ABCG36 (ABC transporter G family member 36), Oryza sativa

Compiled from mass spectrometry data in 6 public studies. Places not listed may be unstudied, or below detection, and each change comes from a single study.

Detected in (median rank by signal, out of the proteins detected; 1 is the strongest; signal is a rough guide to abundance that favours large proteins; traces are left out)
  cultured cells; rank 740 of 1900 (1 study)
  leaf (Oryza sativa with Magnaporthe oryzae); rank 1100 of 2300 (1 study)
  leaf; rank 2600 of 6200 (3 studies, 1600 to 3700)

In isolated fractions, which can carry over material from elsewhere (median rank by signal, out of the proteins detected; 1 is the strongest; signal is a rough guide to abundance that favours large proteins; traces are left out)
  etiolated seedling, plasma membrane; rank 71 of 1500 (1 study)
  shoot, extracellular vesicles (Oryza sativa with Rhizoctonia solani); rank 420 of 3300 (1 study)